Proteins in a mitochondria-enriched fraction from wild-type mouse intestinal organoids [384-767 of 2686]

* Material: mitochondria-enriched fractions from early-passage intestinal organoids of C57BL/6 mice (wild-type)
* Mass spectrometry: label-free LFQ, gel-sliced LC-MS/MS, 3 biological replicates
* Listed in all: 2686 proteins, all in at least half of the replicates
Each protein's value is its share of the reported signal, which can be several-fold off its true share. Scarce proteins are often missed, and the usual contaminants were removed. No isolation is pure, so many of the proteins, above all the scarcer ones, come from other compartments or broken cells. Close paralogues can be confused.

384. Pdhb – Pyruvate dehydrogenase E1 component subunit beta, mitochondrial: 420 ppm
385. Rab7a – Ras-related protein Rab-7a: 410 ppm
386. Hexb – Beta-hexosaminidase subunit beta: 410 ppm
387. Eif3b – Eukaryotic translation initiation factor 3 subunit B: 410 ppm
388. Pgrmc1 – Membrane-associated progesterone receptor component 1: 410 ppm
389. Rars1 – Arginine--tRNA ligase, cytoplasmic: 410 ppm
390. Cfl1 – Cofilin-1: 410 ppm
391. Lad1 – Ladinin-1: 410 ppm
392. Mvp – Major vault protein: 410 ppm
393. Chchd3 – MICOS complex subunit Mic19: 410 ppm
394. Treh – Trehalase: 410 ppm
395. Ddx3x/D1Pas1 – ATP-dependent RNA helicase DDX3X: 410 ppm
396. Gls – Glutaminase kidney isoform, mitochondrial: 410 ppm
397. Mgst3 – Glutathione S-transferase 3, mitochondrial: 410 ppm
398. Anxa4 – Annexin A4: 410 ppm
399. Cox6b1 – Cytochrome c oxidase subunit 6B1: 410 ppm
400. Rab2a – Ras-related protein Rab-2A: 400 ppm
401. Uso1 – General vesicular transport factor p115: 400 ppm
402. Atp6v1a – V-type proton ATPase catalytic subunit A: 400 ppm
403. Acat1 – Acetyl-CoA acetyltransferase, mitochondrial: 400 ppm
404. Rab6a/Rab6b – Ras-related protein Rab-6A: 400 ppm
405. Llgl2 – LLGL scribble cell polarity complex component 2: 400 ppm
406. Cyfip1 – Cytoplasmic FMR1-interacting protein 1: 390 ppm
407. Psmd1 – 26S proteasome non-ATPase regulatory subunit 1: 390 ppm
408. Lrba – Lipopolysaccharide-responsive and beige-like anchor protein: 390 ppm
409. Ap1b1 – AP-1 complex subunit beta-1: 390 ppm
410. Pkp2 – Plakophilin-2: 390 ppm
411. Actr3 – Actin-related protein 3: 390 ppm
412. Psmd2 – 26S proteasome non-ATPase regulatory subunit 2: 390 ppm
413. Rpl8 – Large ribosomal subunit protein uL2: 390 ppm
414. Vwa8 – von Willebrand factor A domain-containing protein 8: 380 ppm
415. Clca3b – Chloride channel accessory 3B: 380 ppm
416. Ndufa8 – NADH dehydrogenase [ubiquinone] 1 alpha subcomplex subunit 8: 380 ppm
417. Mcu – Calcium uniporter protein, mitochondrial: 380 ppm
418. Stt3a – Dolichyl-diphosphooligosaccharide--protein glycosyltransferase subunit STT3A: 380 ppm
419. Rps9 – Small ribosomal subunit protein uS4: 380 ppm
420. Ndufa4 – Cytochrome c oxidase subunit NDUFA4: 380 ppm
421. Shmt2 – Serine hydroxymethyltransferase, mitochondrial: 370 ppm
422. Apool – MICOS complex subunit Mic27: 370 ppm
423. Sar1b – Small COPII coat GTPase SAR1B: 370 ppm
424. Ndufa6 – NADH dehydrogenase [ubiquinone] 1 alpha subcomplex subunit 6: 370 ppm
425. Dpysl2 – Dihydropyrimidinase-related protein 2: 370 ppm
426. Eef1d – Elongation factor 1-delta: 370 ppm
427. Cand1 – Cullin-associated NEDD8-dissociated protein 1: 370 ppm
428. Gnb2 – Guanine nucleotide-binding protein G(I)/G(S)/G(T) subunit beta-2: 370 ppm
429. Stoml2 – Stomatin-like protein 2, mitochondrial: 360 ppm
430. Ubr4 – E3 ubiquitin-protein ligase UBR4: 360 ppm
431. Ppp2r1a – Serine/threonine-protein phosphatase 2A 65 kDa regulatory subunit A alpha isoform: 360 ppm
432. Ndufb4 – NADH dehydrogenase [ubiquinone] 1 beta subcomplex subunit 4: 360 ppm
433. Cisd1 – CDGSH iron-sulfur domain-containing protein 1: 360 ppm
434. Tpm3 – Tropomyosin alpha-3 chain: 360 ppm
435. Ociad2 – OCIA domain-containing protein 2: 360 ppm
436. Ugp2 – UTP--glucose-1-phosphate uridylyltransferase: 360 ppm
437. Rps4x – Small ribosomal subunit protein eS4: 350 ppm
438. Dlst – Dihydrolipoyllysine-residue succinyltransferase component of 2-oxoglutarate dehydrogenase complex, mitochondrial: 350 ppm
439. Prdx5 – Peroxiredoxin-5, mitochondrial: 350 ppm
440. Mthfd1l – Monofunctional C1-tetrahydrofolate synthase, mitochondrial: 350 ppm
441. Slc25a20 – Mitochondrial carnitine/acylcarnitine carrier protein: 350 ppm
442. Rps14 – Small ribosomal subunit protein uS11: 350 ppm
443. Lss – Lanosterol synthase: 350 ppm
444. Lmnb1 – Lamin-B1: 350 ppm
445. Rpl17 – Large ribosomal subunit protein uL22: 350 ppm
446. Rpl10/Rpl10l – Large ribosomal subunit protein uL16: 350 ppm
447. Eif3l – Eukaryotic translation initiation factor 3 subunit L: 350 ppm
448. Slc25a24 – Mitochondrial adenyl nucleotide antiporter SLC25A24: 350 ppm
449. B4galnt1 – Beta-1,4 N-acetylgalactosaminyltransferase 1: 340 ppm
450. Sec24c – SEC24 related gene family, member C (S. cerevisiae), isoform CRA_a: 340 ppm
451. Capza1 – F-actin-capping protein subunit alpha-1: 340 ppm
452. Rpl18 – Large ribosomal subunit protein eL18: 340 ppm
453. Samm50 – Sorting and assembly machinery component 50 homolog: 340 ppm
454. Hnrnpa2b1 – Heterogeneous nuclear ribonucleoproteins A2/B1: 340 ppm
455. Lman1 – Protein ERGIC-53: 340 ppm
456. Rdh11 – Retinol dehydrogenase 11: 340 ppm
457. Ndufa12 – NADH dehydrogenase [ubiquinone] 1 alpha subcomplex subunit 12: 340 ppm
458. Arcn1 – Coatomer subunit delta: 340 ppm
459. Gsta3 – Glutathione S-transferase A3: 340 ppm
460. Ap1g2 – AP-1 complex subunit gamma-like 2: 330 ppm
461. Rpl14 – Large ribosomal subunit protein eL14: 330 ppm
462. Erlin2 – Erlin-2: 330 ppm
463. Rpl13a – Large ribosomal subunit protein uL13: 330 ppm
464. H2ac20/Hist2h2aa1 – Histone H2A type 2-C: 330 ppm
465. Ndufa13 – NADH dehydrogenase [ubiquinone] 1 alpha subcomplex subunit 13: 330 ppm
466. Retsat – All-trans-retinol 13,14-reductase: 330 ppm
467. Sucla2 – Succinate--CoA ligase [ADP-forming] subunit beta, mitochondrial: 330 ppm
468. H1-4 – Histone H1.4: 330 ppm
469. Ecpas – Proteasome adapter and scaffold protein ECM29: 330 ppm
470. Copb2 – Coatomer subunit beta': 330 ppm
471. Prkar2a – cAMP-dependent protein kinase type II-alpha regulatory subunit: 330 ppm
472. Tjp2 – Tight junction protein 2: 330 ppm
473. Upf1 – Regulator of nonsense transcripts 1: 320 ppm
474. Ugt2b17 – UDP-glucuronosyltransferase 2B17: 320 ppm
475. Huwe1 – E3 ubiquitin-protein ligase HUWE1: 320 ppm
476. Akr1c12 – Aldo-keto reductase a: 320 ppm
477. Trim28 – Transcription intermediary factor 1-beta: 320 ppm
478. Rpl12 – Large ribosomal subunit protein uL11: 320 ppm
479. Rps2 – Small ribosomal subunit protein uS5: 320 ppm
480. Cycs – Cytochrome c, somatic: 320 ppm
481. Suclg1 – Succinate--CoA ligase [ADP/GDP-forming] subunit alpha, mitochondrial: 320 ppm
482. Cap1 – Adenylyl cyclase-associated protein 1: 320 ppm
483. Gars1 – Glycine--tRNA ligase: 320 ppm
484. Rps20 – Small ribosomal subunit protein uS10: 320 ppm
485. Rdh7 – Retinol dehydrogenase 7: 310 ppm
486. Iars1 – Isoleucine--tRNA ligase, cytoplasmic: 310 ppm
487. Pa2g4 – Proliferation-associated protein 2G4: 310 ppm
488. Stt3b – Dolichyl-diphosphooligosaccharide--protein glycosyltransferase subunit STT3B: 310 ppm
489. Cyp2c66 – Cytochrome P450 2C66: 310 ppm
490. Rpl31 – Large ribosomal subunit protein eL31: 310 ppm
491. Twf1 – Twinfilin-1: 310 ppm
492. Itgb4 – Integrin beta-4: 310 ppm
493. Aldh9a1 – 4-trimethylaminobutyraldehyde dehydrogenase: 310 ppm
494. Tpi1 – Triosephosphate isomerase: 310 ppm
495. Hnrnpm – Heterogeneous nuclear ribonucleoprotein M: 310 ppm
496. Nlrp6 – NACHT, LRR and PYD domains-containing protein 6: 300 ppm
497. Mlec – Malectin: 300 ppm
498. Dars1 – Aspartate--tRNA ligase, cytoplasmic: 300 ppm
499. Sult1b1 – Sulfotransferase 1B1: 300 ppm
500. Arhgap1 – Rho GTPase-activating protein 1: 300 ppm
501. Ncln – BOS complex subunit NCLN: 300 ppm
502. Mical1 – [F-actin]-monooxygenase MICAL1: 300 ppm
503. Dpp4 – Dipeptidyl peptidase 4: 300 ppm
504. Prdx4 – Peroxiredoxin-4: 300 ppm
505. Sgpl1 – Sphingosine-1-phosphate lyase 1: 300 ppm
506. B4galnt2 – Beta-1,4 N-acetylgalactosaminyltransferase 2: 300 ppm
507. Ero1a – ERO1-like protein alpha: 300 ppm
508. Rab14 – Ras-related protein Rab-14: 300 ppm
509. Arpc4 – Actin-related protein 2/3 complex subunit 4: 290 ppm
510. Sec61a1 – Protein transport protein Sec61 subunit alpha isoform 1: 290 ppm
511. Dnm1l – Dynamin-1-like protein: 290 ppm
512. Vdac3 – Non-selective voltage-gated ion channel VDAC3: 290 ppm
513. Ahnak – AHNAK nucleoprotein (desmoyokin): 290 ppm
514. Kif23 – Kinesin-like protein KIF23: 290 ppm
515. Fam234a – Protein FAM234A: 290 ppm
516. Itga2 – Integrin alpha-2: 290 ppm
517. Fam162a – Protein FAM162A: 290 ppm
518. Npc1l1 – NPC1-like intracellular cholesterol transporter 1: 290 ppm
519. Dhx15 – ATP-dependent RNA helicase DHX15: 290 ppm
520. Ckb – Creatine kinase B-type: 290 ppm
521. Nckap1 – Nck-associated protein 1: 290 ppm
522. Scfd1 – Sec1 family domain-containing protein 1: 290 ppm
523. Mme – Neprilysin: 290 ppm
524. Sec24a – Protein transport protein Sec24A: 290 ppm
525. Bche – Cholinesterase: 280 ppm
526. Timm50 – Mitochondrial import inner membrane translocase subunit TIM50: 280 ppm
527. Ktn1 – Kinectin: 280 ppm
528. Nsf – Vesicle-fusing ATPase: 280 ppm
529. Lmo7 – LIM domain only 7: 280 ppm
530. Aco1 – Cytoplasmic aconitate hydratase: 280 ppm
531. Rpl23a – Large ribosomal subunit protein uL23: 280 ppm
532. Arpc2 – Actin-related protein 2/3 complex subunit 2: 280 ppm
533. Lct – Lactase: 280 ppm
534. Mtatp8 – ATP synthase F(0) complex subunit 8: 280 ppm
535. Rpl9 – Large ribosomal subunit protein uL6: 280 ppm
536. Gpa33 – Cell surface A33 antigen: 280 ppm
537. Ddx5 – Probable ATP-dependent RNA helicase DDX5: 270 ppm
538. Mep1b – Meprin A subunit beta: 270 ppm
539. H1-2 – Histone H1.2: 270 ppm
540. Osbp – Oxysterol-binding protein 1: 270 ppm
541. Psmd3 – 26S proteasome non-ATPase regulatory subunit 3: 270 ppm
542. Picalm – Phosphatidylinositol-binding clathrin assembly protein: 270 ppm
543. Npm1 – Nucleophosmin: 270 ppm
544. Hip1r – Huntingtin-interacting protein 1-related protein: 270 ppm
545. Ddx1 – ATP-dependent RNA helicase DDX1: 270 ppm
546. Septin9 – Septin-9: 270 ppm
547. Golm1 – Golgi membrane protein 1: 270 ppm
548. Usp5 – Ubiquitin carboxyl-terminal hydrolase 5: 260 ppm
549. Gart – Trifunctional purine biosynthetic protein adenosine-3: 260 ppm
550. Sec23b – Protein transport protein Sec23B: 260 ppm
551. Mars1 – Methionine--tRNA ligase, cytoplasmic: 260 ppm
552. Dnm2 – Dynamin-2: 260 ppm
553. FAM120A – Constitutive coactivator of PPAR-gamma-like protein 1: 260 ppm
554. Cldn3 – Claudin-3: 260 ppm
555. Erap1 – Endoplasmic reticulum aminopeptidase 1: 260 ppm
556. Bcap31 – B-cell receptor-associated protein 31: 260 ppm
557. Acaca – Acetyl-CoA carboxylase 1: 260 ppm
558. Txnl1 – Thioredoxin-like protein 1: 260 ppm
559. Abcc2 – ATP-binding cassette sub-family C member 2: 260 ppm
560. Sf3b1 – Splicing factor 3B subunit 1: 260 ppm
561. Sec22b – Vesicle-trafficking protein SEC22b: 260 ppm
562. Ap1g1 – AP-1 complex subunit gamma-1: 260 ppm
563. Ap1m2 – AP-1 complex subunit mu-2: 260 ppm
564. Rps15a – Small ribosomal subunit protein uS8: 260 ppm
565. Snrnp200 – U5 small nuclear ribonucleoprotein 200 kDa helicase: 260 ppm
566. Itga6 – Integrin alpha-6: 260 ppm
567. Rac1/Rac3 – Ras-related C3 botulinum toxin substrate 1: 260 ppm
568. Plxnb2 – Plexin-B2: 260 ppm
569. Mpp1 – 55 kDa erythrocyte membrane protein: 260 ppm
570. Lpcat3 – Lysophospholipid acyltransferase 5: 250 ppm
571. Gmps – GMP synthase [glutamine-hydrolyzing]: 250 ppm
572. Ndufb6 – NADH dehydrogenase [ubiquinone] 1 beta subcomplex subunit 6: 250 ppm
573. Qars1 – Glutamine--tRNA ligase: 250 ppm
574. Hmgb2 – High mobility group protein B2: 250 ppm
575. Atp13a1 – Endoplasmic reticulum transmembrane helix translocase: 250 ppm
576. Lypla1 – Acyl-protein thioesterase 1: 250 ppm
577. Slc27a4 – Long-chain fatty acid transport protein 4: 250 ppm
578. St3gal4 – CMP-N-acetylneuraminate-beta-galactosamide-alpha-2,3-sialyltransferase 4: 250 ppm
579. Lbr – Delta(14)-sterol reductase LBR: 250 ppm
580. Ldlr – Low-density lipoprotein receptor: 250 ppm
581. Ace2 – Angiotensin-converting enzyme 2: 250 ppm
582. Slc25a15 – Mitochondrial ornithine transporter 1: 250 ppm
583. Ndufb8 – NADH dehydrogenase [ubiquinone] 1 beta subcomplex subunit 8, mitochondrial: 250 ppm
584. Reg3g – Regenerating islet-derived protein 3-gamma: 250 ppm
585. Phgdh – D-3-phosphoglycerate dehydrogenase: 250 ppm
586. Capn1 – Calpain-1 catalytic subunit: 250 ppm
587. Dnajc13 – DnaJ heat shock protein family (Hsp40) member C13: 250 ppm
588. Timm44 – Mitochondrial import inner membrane translocase subunit TIM44: 250 ppm
589. Pdha1 – Pyruvate dehydrogenase E1 component subunit alpha, somatic form, mitochondrial: 240 ppm
590. Fabp2 – Fatty acid-binding protein, intestinal: 240 ppm
591. Eif4g2 – Eukaryotic translation initiation factor 4 gamma 2: 240 ppm
592. Dglucy – D-glutamate cyclase, mitochondrial: 240 ppm
593. Nsdhl – Sterol-4-alpha-carboxylate 3-dehydrogenase, decarboxylating: 240 ppm
594. Gsta4 – Glutathione S-transferase A4: 240 ppm
595. Idh1 – Isocitrate dehydrogenase [NADP] cytoplasmic: 240 ppm
596. Eif3e – Eukaryotic translation initiation factor 3 subunit E: 240 ppm
597. Clca1 – Calcium-activated chloride channel regulator 1: 240 ppm
598. Tmed10 – Transmembrane emp24 domain-containing protein 10: 240 ppm
599. Usp14 – Ubiquitin carboxyl-terminal hydrolase 14: 240 ppm
600. Pigs – GPI-anchor transamidase component PIGS: 240 ppm
601. Hnrnpf – Heterogeneous nuclear ribonucleoprotein F: 240 ppm
602. Dctn1 – Dynactin subunit 1: 240 ppm
603. Tjp1 – Tight junction protein 1: 240 ppm
604. H2az2/H2az1 – Histone H2A.V: 240 ppm
605. Lmna – Prelamin-A/C: 240 ppm
606. Ywhah – 14-3-3 protein eta: 240 ppm
607. Itga3 – Integrin alpha-3: 240 ppm
608. Taok3 – Serine/threonine-protein kinase TAO3: 240 ppm
609. Slc2a2 – Solute carrier family 2, facilitated glucose transporter member 2: 240 ppm
610. Fdps – Farnesyl pyrophosphate synthase: 230 ppm
611. Nmes1 – Normal mucosa of esophagus-specific gene 1 protein: 230 ppm
612. Rps10 – Small ribosomal subunit protein eS10: 230 ppm
613. Rbp2 – Retinol-binding protein 2: 230 ppm
614. Carmil1 – F-actin-uncapping protein LRRC16A: 230 ppm
615. Gnai2 – Guanine nucleotide-binding protein G(i) subunit alpha-2: 230 ppm
616. Rbm47 – RNA-binding protein 47: 230 ppm
617. Mcm7 – DNA replication licensing factor MCM7: 230 ppm
618. Acadm – Medium-chain specific acyl-CoA dehydrogenase, mitochondrial: 230 ppm
619. Myo18a – Unconventional myosin-XVIIIa: 230 ppm
620. Eif2s1 – Eukaryotic translation initiation factor 2 subunit 1: 230 ppm
621. Wdr1 – WD repeat-containing protein 1: 230 ppm
622. Rpl21 – Large ribosomal subunit protein eL21: 230 ppm
623. Clint1 – Clathrin interactor 1: 230 ppm
624. Cpox – Oxygen-dependent coproporphyrinogen-III oxidase, mitochondrial: 230 ppm
625. Tecr – Very-long-chain enoyl-CoA reductase: 230 ppm
626. Tagln2 – Transgelin-2: 230 ppm
627. Myo5b – Unconventional myosin-Vb: 230 ppm
628. Aldoc – Fructose-bisphosphate aldolase C: 230 ppm
629. Lman2 – Vesicular integral-membrane protein VIP36: 230 ppm
630. Arpc1b – Actin-related protein 2/3 complex subunit 1B: 230 ppm
631. Myl12b – Myosin regulatory light chain 12B: 230 ppm
632. Slc4a7 – Sodium bicarbonate cotransporter 3: 230 ppm
633. Clic5 – Chloride intracellular channel protein 5: 230 ppm
634. Mdh1 – Malate dehydrogenase, cytoplasmic: 220 ppm
635. Tfg – TFG protein: 220 ppm
636. Kiaa0319l – Dyslexia-associated protein KIAA0319-like protein: 220 ppm
637. Aldh16a1 – Aldehyde dehydrogenase family 16 member A1: 220 ppm
638. Rpl35 – Large ribosomal subunit protein uL29: 220 ppm
639. Mgam2-ps – Maltase-glucoamylase 2, pseudogene: 220 ppm
640. Ndufb11 – NADH dehydrogenase [ubiquinone] 1 beta subcomplex subunit 11, mitochondrial: 220 ppm
641. Nedd4 – E3 ubiquitin-protein ligase NEDD4: 220 ppm
642. Ufl1 – E3 UFM1-protein ligase 1: 220 ppm
643. Gfm1 – Elongation factor G, mitochondrial: 220 ppm
644. Abcc3 – ATP-binding cassette sub-family C member 3: 220 ppm
645. Cnot1 – CCR4-NOT transcription complex subunit 1: 220 ppm
646. Ndufc2 – NADH dehydrogenase [ubiquinone] 1 subunit C2: 220 ppm
647. Rps12 – Small ribosomal subunit protein eS12: 220 ppm
648. Wars1 – Tryptophan--tRNA ligase, cytoplasmic: 220 ppm
649. Ssr4 – Translocon-associated protein subunit delta: 220 ppm
650. Rpl27a – Large ribosomal subunit protein uL15: 220 ppm
651. Snx2 – Sorting nexin-2: 220 ppm
652. Lars1 – Leucine--tRNA ligase, cytoplasmic: 220 ppm
653. Rps11 – Small ribosomal subunit protein uS17: 220 ppm
654. Ociad1 – OCIA domain-containing protein 1: 220 ppm
655. Ndufs7 – NADH dehydrogenase [ubiquinone] iron-sulfur protein 7, mitochondrial: 210 ppm
656. Hnrnpa3 – Heterogeneous nuclear ribonucleoprotein A3: 210 ppm
657. Eif2s3x – Eukaryotic translation initiation factor 2 subunit 3, X-linked: 210 ppm
658. Dhx9 – ATP-dependent RNA helicase A: 210 ppm
659. Akr1c14 – 3-alpha-hydroxysteroid dehydrogenase type 1: 210 ppm
660. Rpl22 – Large ribosomal subunit protein eL22: 210 ppm
661. Psmc6 – 26S proteasome regulatory subunit 10B: 210 ppm
662. Psmd11 – 26S proteasome non-ATPase regulatory subunit 11: 210 ppm
663. Pgls – 6-phosphogluconolactonase: 210 ppm
664. Ndufb9 – NADH dehydrogenase [ubiquinone] 1 beta subcomplex subunit 9: 210 ppm
665. Ech1 – Delta(3,5)-Delta(2,4)-dienoyl-CoA isomerase, mitochondrial: 210 ppm
666. Ano6 – Anoctamin-6: 210 ppm
667. Uqcr10 – Cytochrome b-c1 complex subunit 9: 210 ppm
668. Casp1 – Caspase-1: 210 ppm
669. Nhsl3 – NHS-like protein 3: 210 ppm
670. Aacs – Acetoacetyl-CoA synthetase: 210 ppm
671. Sec63 – Translocation protein SEC63 homolog: 210 ppm
672. Rps25 – Small ribosomal subunit protein eS25: 210 ppm
673. Csnk2a1 – Casein kinase II subunit alpha: 210 ppm
674. Rpl24 – Large ribosomal subunit protein eL24: 210 ppm
675. Hsd17b11 – Estradiol 17-beta-dehydrogenase 11: 210 ppm
676. H1-5 – Histone H1.5: 200 ppm
677. Ndufa2 – NADH dehydrogenase [ubiquinone] 1 alpha subcomplex subunit 2: 200 ppm
678. Pld1 – Phospholipase D1: 200 ppm
679. Add1 – Alpha-adducin: 200 ppm
680. Mtdh – Protein LYRIC: 200 ppm
681. Abce1 – ATP-binding cassette sub-family E member 1: 200 ppm
682. Rab5c – Ras-related protein Rab-5C: 200 ppm
683. Hmgb1 – High mobility group protein B1: 200 ppm
684. Lap3 – Cytosol aminopeptidase: 200 ppm
685. Mtnd4 – NADH-ubiquinone oxidoreductase chain 4: 200 ppm
686. Capzb – F-actin-capping protein subunit beta: 200 ppm
687. Pak2 – Serine/threonine-protein kinase PAK 2: 200 ppm
688. Ybx1 – Y-box-binding protein 1: 200 ppm
689. Ndufb5 – NADH dehydrogenase [ubiquinone] 1 beta subcomplex subunit 5, mitochondrial: 200 ppm
690. Naa15 – N-alpha-acetyltransferase 15, NatA auxiliary subunit: 200 ppm
691. Nme2 – Nucleoside diphosphate kinase B: 200 ppm
692. Dnajc11 – DnaJ homolog subfamily C member 11: 200 ppm
693. Psmc4 – 26S proteasome regulatory subunit 6B: 200 ppm
694. Rps17 – Small ribosomal subunit protein eS17: 200 ppm
695. Ahcyl2 – Putative adenosylhomocysteinase 3: 200 ppm
696. Sod2 – Superoxide dismutase [Mn], mitochondrial: 200 ppm
697. Mgst1 – Microsomal glutathione S-transferase 1: 200 ppm
698. Clic1 – Chloride intracellular channel protein 1: 190 ppm
699. Igf2bp2 – Insulin-like growth factor 2 mRNA-binding protein 2: 190 ppm
700. Pkp3 – Plakophilin-3: 190 ppm
701. Aoc1 – Diamine oxidase [copper-containing]: 190 ppm
702. Prdx6 – Peroxiredoxin-6: 190 ppm
703. Racgap1 – Rac GTPase-activating protein 1: 190 ppm
704. Pgm1 – Phosphoglucomutase-1: 190 ppm
705. Mia3 – Transport and Golgi organization protein 1 homolog: 190 ppm
706. Galnt7 – N-acetylgalactosaminyltransferase 7: 190 ppm
707. Psmd7 – 26S proteasome non-ATPase regulatory subunit 7: 190 ppm
708. Rpl26 – Large ribosomal subunit protein uL24: 190 ppm
709. Ap3b1 – AP-3 complex subunit beta-1: 190 ppm
710. Arpc3 – Actin-related protein 2/3 complex subunit 3: 190 ppm
711. Capza2 – F-actin-capping protein subunit alpha-2: 190 ppm
712. Rps6 – Small ribosomal subunit protein eS6: 190 ppm
713. Ncstn – Nicastrin: 190 ppm
714. Zzef1 – Zinc finger ZZ-type and EF-hand domain-containing protein 1: 190 ppm
715. Golgb1 – Golgi autoantigen, golgin subfamily b, macrogolgin 1: 190 ppm
716. Add3 – Gamma-adducin: 190 ppm
717. Gnb1 – Guanine nucleotide-binding protein G(I)/G(S)/G(T) subunit beta-1: 190 ppm
718. Cyp2c29 – Cytochrome P450 2C29: 190 ppm
719. Abcf1 – ATP-binding cassette sub-family F member 1: 190 ppm
720. Rmdn3 – Regulator of microtubule dynamics protein 3: 190 ppm
721. Prkcsh – Glucosidase 2 subunit beta: 190 ppm
722. Cbr3 – Carbonyl reductase [NADPH] 3: 190 ppm
723. Prdx3 – Thioredoxin-dependent peroxide reductase, mitochondrial: 190 ppm
724. Heph – Hephaestin: 190 ppm
725. Atp8b1 – Phospholipid-transporting ATPase IC: 180 ppm
726. Atp2a3 – Sarcoplasmic/endoplasmic reticulum calcium ATPase 3: 180 ppm
727. Fkbp8 – Peptidyl-prolyl cis-trans isomerase FKBP8: 180 ppm
728. Mov10 – Putative helicase MOV-10: 180 ppm
729. Tmem205 – Transmembrane protein 205: 180 ppm
730. Ndufa5 – NADH dehydrogenase [ubiquinone] 1 alpha subcomplex subunit 5: 180 ppm
731. Pdcd4 – Programmed cell death protein 4: 180 ppm
732. Prpf8 – Pre-mRNA-processing-splicing factor 8: 180 ppm
733. H1-1 – Histone H1.1: 180 ppm
734. Acadl – Long-chain specific acyl-CoA dehydrogenase, mitochondrial: 180 ppm
735. G6pdx – Glucose-6-phosphate 1-dehydrogenase X: 180 ppm
736. Epb41l2 – Band 4.1-like protein 2: 180 ppm
737. Actr2 – Actin-related protein 2: 180 ppm
738. Dnaja3 – DnaJ homolog subfamily A member 3, mitochondrial: 180 ppm
739. Scarb2 – Lysosome membrane protein 2: 180 ppm
740. Cacybp – Calcyclin-binding protein: 180 ppm
741. Rps5 – Small ribosomal subunit protein uS7: 180 ppm
742. Reep6 – Receptor expression-enhancing protein 6: 180 ppm
743. Efl1 – Elongation factor-like GTPase 1: 180 ppm
744. Copg2 – Coatomer subunit gamma-2: 180 ppm
745. Ddx39b – Spliceosome RNA helicase Ddx39b: 180 ppm
746. Psmc2 – 26S proteasome regulatory subunit 7: 180 ppm
747. Itpr3 – Inositol 1,4,5-trisphosphate-gated calcium channel ITPR3: 180 ppm
748. Mapk1 – Mitogen-activated protein kinase 1: 180 ppm
749. Rpl19 – Large ribosomal subunit protein eL19: 180 ppm
750. Rer1 – Protein RER1: 180 ppm
751. Impa1 – Inositol monophosphatase 1: 180 ppm
752. Hspa4 – Heat shock 70 kDa protein 4: 180 ppm
753. Cad – Multifunctional protein CAD: 180 ppm
754. Mogat2 – 2-acylglycerol O-acyltransferase 2: 170 ppm
755. Sacm1l – Phosphatidylinositol-3-phosphatase SAC1: 170 ppm
756. Gak – Cyclin-G-associated kinase: 170 ppm
757. Ush1c – Harmonin: 170 ppm
758. Ube2n – Ubiquitin-conjugating enzyme E2 N: 170 ppm
759. Ptcd3 – Small ribosomal subunit protein mS39: 170 ppm
760. Hmgcl – Hydroxymethylglutaryl-CoA lyase, mitochondrial: 170 ppm
761. Isoc1 – Isochorismatase domain-containing protein 1: 170 ppm
762. Copz1 – Coatomer subunit zeta-1: 170 ppm
763. Fahd1 – Oxaloacetate tautomerase FAHD1, mitochondrial: 170 ppm
764. Psmd6 – 26S proteasome non-ATPase regulatory subunit 6: 170 ppm
765. C1qbp – Complement component 1 Q subcomponent-binding protein, mitochondrial: 170 ppm
766. Thop1 – Thimet oligopeptidase: 170 ppm
767. Atp5mk – ATP synthase F(0) complex subunit k, mitochondrial: 170 ppm